Metabolites identified in feces of late preterm human infants

Stool was collected from human infants born late preterm, about 34 to 36 weeks of gestation, as part of a study that sampled several body sites. Samples were extracted with ethanol and analysed by untargeted reversed-phase LC-MS/MS in positive ion mode. Compounds were named by matching fragment spectra to reference libraries, so the list covers only molecules that ionize and match well, not the full stool metabolome.

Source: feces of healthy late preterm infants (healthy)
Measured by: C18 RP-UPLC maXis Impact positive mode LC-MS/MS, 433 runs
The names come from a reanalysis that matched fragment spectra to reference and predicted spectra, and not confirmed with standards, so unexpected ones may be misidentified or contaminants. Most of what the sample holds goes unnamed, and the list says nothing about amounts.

Name,Runs found in
Phenylalanine,362/433
Tryptophan,250/433
Tyrosine,94/433
N6-Threonylcarbamoyladenosine,75/433
N6-Succinyladenosine,67/433
Phenylacetylglutamine,45/433
Taurohyocholic acid,39/433
Glycocholic acid,33/433
pyroGlu-Pro,32/433
Glycohyocholic acid,28/433
Kynurenic acid,25/433

Besides aromatic amino acids, the identifications include glycine- and taurine-conjugated bile acids, among them hyocholic acid conjugates, a 6-hydroxylated bile acid that is relatively prominent early in life. Phenylacetylglutamine is formed by the host from phenylacetate produced by gut bacteria, so it reflects microbial activity. Kynurenic acid is a product of tryptophan breakdown.